rgr-1, Mediator of RNA polymerase II transcription subunit 14, Caenorhabditis elegans [Q03570]

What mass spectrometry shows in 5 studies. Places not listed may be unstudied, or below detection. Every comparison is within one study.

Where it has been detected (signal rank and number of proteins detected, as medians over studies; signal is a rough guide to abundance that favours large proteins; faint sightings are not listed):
* whole animal  no. 3000 of 6000 (1 study)
* young adult  no. 3600 of 5400 (1 study)
* L4 larva  no. 4200 of 6000 (1 study)

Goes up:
* day 6 vs day 0, wild type, in insoluble protein aggregates from Caenorhabditis elegans: 1.9× (n=3)

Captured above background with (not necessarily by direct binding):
* Sip1 pull-down vs pre-immune serum control, at 37 °C, in antiserum co-immunoprecipitations from lysate of mixed-stage Caenorhabditis elegans worms: quantified only in Sip1 37 °C (n=3)
* Hsp16.2 pull-down vs pre-immune serum control, at 37 °C, in antiserum co-immunoprecipitations from lysate of mixed-stage Caenorhabditis elegans worms: quantified only in Hsp16.2 37 °C (n=3)